SDH4 Succinate dehydrogenase [ubiquinone] cytochrome b small subunit in Pleurotus ostreatus

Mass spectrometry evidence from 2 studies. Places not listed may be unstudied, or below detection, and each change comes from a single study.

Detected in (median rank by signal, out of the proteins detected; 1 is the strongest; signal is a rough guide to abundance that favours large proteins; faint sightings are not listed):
- cultured cells: rank 1600 of 3900 (1 study)

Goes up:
- xylose only vs glucose only as carbon source [Pleurotus ostreatus mycelium grown in submerged culture]: 2.5-fold (n=2)
- 70% glucose/30% xylose vs glucose only as carbon source [Pleurotus ostreatus mycelium grown in submerged culture]: 1.7-fold (n=2)
- 30% glucose/70% xylose vs glucose only as carbon source [Pleurotus ostreatus mycelium grown in submerged culture]: 1.8-fold (n=2)